Plxna3 (Plexin-A3), Mus musculus

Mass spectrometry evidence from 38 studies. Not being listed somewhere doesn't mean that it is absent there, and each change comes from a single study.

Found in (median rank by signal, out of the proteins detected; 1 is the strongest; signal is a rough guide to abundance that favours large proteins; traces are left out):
  embryonic cerebral cortex  rank 2200 of 6200 (2 studies, 1900 to 2500)
  cerebral cortex  rank 2200 of 5400 (4 studies, 1000 to 4300)
  striatum  rank 2700 of 7200 (2 studies, 2000 to 3400)
  cultured hippocampal neurons  rank 2100 of 4400 (1 study)
  primary neurons  rank 3200 of 9200 (1 study)
  hippocampus  rank 2800 of 6900 (6 studies, 1300 to 5500)
  hippocampal neurons  rank 3000 of 7300 (2 studies, 2300 to 3600)
  blood myeloid cells  rank 2900 of 6000 (1 study)
  embryo head  rank 3400 of 7400 (1 study)
  cortical neurons  rank 3300 of 6500 (4 studies, 2200 to 4100)
  cortical GFP-negative cells  rank 3000 of 4700 (1 study)
  cortical neurons (Mus musculus with West Nile virus)  rank 3200 of 4800 (1 study)
  brain  rank 3900 of 6900 (9 studies, middle half 3500 to 4600)
  hypothalamus  rank 3700 of 6000 (1 study)
  thalamus  rank 5100 of 8800 (1 study)
  fibroblasts  rank 5500 of 7900 (1 study)

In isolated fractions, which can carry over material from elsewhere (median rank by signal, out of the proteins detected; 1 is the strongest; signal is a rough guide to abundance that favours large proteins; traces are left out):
  striatum, synaptosomes  rank 1500 of 7800 (1 study)
  cerebral cortex, synaptoneurosomes  rank 2500 of 8600 (1 study)

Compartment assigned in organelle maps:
  plasma membrane  cortical neurons

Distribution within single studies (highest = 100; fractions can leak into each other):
  olfactory bulb 100, tectum 64, striatum 62, frontal cortex 62, down to cerebellum 37

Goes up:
  cerebrospinal fluid of 3-month-old C57BL/6J mice | pexidartinib (PLX3397) microglia depletion vs untreated control | 1.7-fold (n=9)
  neocortex lysate of CD-1 mice | E15.5 vs E14 | 2.8-fold (n=3)

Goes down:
  brain of C57BL/6J mice | 4 weeks vs 1 week of age | 3.3-fold (n=9)

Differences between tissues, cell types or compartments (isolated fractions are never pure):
  Mus musculus | brain capillary fraction vs whole brain lysate | quantified only in whole brain (n=4)
  Mus musculus | cerebellum vs frontal cortex | 1.6-fold lower (n=8)